Title: SDN3 Small RNA degrading nuclease 3, Arabidopsis thaliana [Q8RXK2]

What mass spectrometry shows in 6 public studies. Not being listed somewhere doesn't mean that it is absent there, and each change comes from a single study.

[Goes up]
• phosphate vs phosphate-starved [Arabidopsis thaliana suspension cell cultures]: 2.2× (n=4)
• imbibed (48 h) vs freshly harvested seeds, polysomal fraction [seeds of Arabidopsis thaliana accession Col-0]: 6.6× (n=3)
• carbon starvation vs control with carbon, in atg7 knockout [Arabidopsis thaliana plants]: 1.6× (n=4)

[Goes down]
• Cvi-0 vs Col-0, imbibed seeds, monosomal fraction [seeds of Arabidopsis thaliana accession Cvi-0 vs seeds of Arabidopsis thaliana accession Col-0]: 4.4× (n=3)
• Cvi-0 vs Col-0, imbibed seeds, polysomal fraction [seeds of Arabidopsis thaliana accession Cvi-0 vs seeds of Arabidopsis thaliana accession Col-0]: 3.6× (n=3)
• nitrogen starvation vs control with nitrogen [Arabidopsis thaliana Col-0 plants]: 2.1× (n=4)
• nitrogen starvation vs control with nitrogen, in atg5 knockout [Arabidopsis thaliana plants]: quantified only in atg5 control (n=4)
• nitrogen starvation vs control with nitrogen, in atg7 knockout [Arabidopsis thaliana plants]: 1.5× (n=4)

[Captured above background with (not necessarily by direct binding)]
• AtGRP7 RNA-bait pull-down vs empty beads [pull-downs with beads from nucleoplasmic protein extract of Arabidopsis thaliana]: 3× (n=4)
• VRN1-FLAG line #37 IP vs IP in wild type without the transgene [anti-FLAG immunoprecipitates from crosslinked nuclei of Arabidopsis thaliana seedlings]: 6.2× (n=2)
• pri-miR159a stem-loop RNA pull-down vs empty beads [streptavidin bead pull-downs of nucleoplasmic extracts from aerial parts of 14-day-old Arabidopsis thaliana Col-0 plants]: 3.2× (n=4)